Title: Long-chain fatty acid transport protein 1 (SLC27A1), Bos taurus

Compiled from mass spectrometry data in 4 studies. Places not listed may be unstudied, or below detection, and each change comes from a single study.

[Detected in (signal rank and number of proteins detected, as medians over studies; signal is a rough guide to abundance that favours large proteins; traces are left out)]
testis  rank 870 of 4400 (1 study)
cumulus cells  rank 1400 of 2100 (1 study)
arcuate nucleus  rank 2100 of 4300 (1 study)

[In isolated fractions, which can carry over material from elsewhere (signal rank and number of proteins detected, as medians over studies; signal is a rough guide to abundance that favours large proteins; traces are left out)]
heart, mitochondria  rank 590 of 3500 (1 study)